== FANCI, Fanconi anemia complementation group I, Gallus gallus ==

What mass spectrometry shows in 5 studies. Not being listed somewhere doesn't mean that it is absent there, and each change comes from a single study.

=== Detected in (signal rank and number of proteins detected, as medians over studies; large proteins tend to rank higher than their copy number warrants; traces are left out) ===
• DT40 cells; #1600 of 5100 (2 studies, 1100 to 2100)
• midbrain; #3100 of 5800 (1 study)
• bursa of Fabricius (Gallus gallus with Reticuloendotheliosis virus); #3800 of 5600 (1 study)

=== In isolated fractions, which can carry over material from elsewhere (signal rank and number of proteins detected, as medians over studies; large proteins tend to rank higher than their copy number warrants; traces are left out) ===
• DT40 cells, chromatin; #1300 of 5700 (1 study)

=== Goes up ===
• chondrogenic micromass cultures from chicken embryonic limb bud chondroprogenitor cells | day 15 vs day 1 of chondrogenic culture | 2.6x (n=3)
• chondrogenic micromass cultures from chicken embryonic limb bud chondroprogenitor cells | day 6 vs day 1 of chondrogenic culture | 1.7x (n=3)